## Canis lupus Quinoid dihydropteridine reductase (QDPR)

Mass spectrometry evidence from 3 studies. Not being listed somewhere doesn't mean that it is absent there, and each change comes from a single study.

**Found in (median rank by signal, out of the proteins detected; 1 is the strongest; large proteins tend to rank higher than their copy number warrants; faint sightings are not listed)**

SI-6 cells (Canis lupus familiaris with Influenza A virus); rank 770 of 1300 (1 study)
MDCK cells (Canis lupus familiaris with Influenza A virus); rank 770 of 1300 (1 study)
endothelial colony-forming cells; rank 2900 of 7200 (1 study)

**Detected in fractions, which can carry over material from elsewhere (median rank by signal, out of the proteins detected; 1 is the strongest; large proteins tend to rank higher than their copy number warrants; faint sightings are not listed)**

ileum, mucus; rank 1 of 3100 (1 study)
jejunum, mucus; rank 2 of 3500 (1 study)
duodenum, mucus; rank 2 of 3300 (1 study)
cecum, mucus; rank 3 of 2700 (1 study)
proximal colon, mucus; rank 4 of 3200 (1 study)
distal colon, mucus; rank 5 of 3600 (1 study)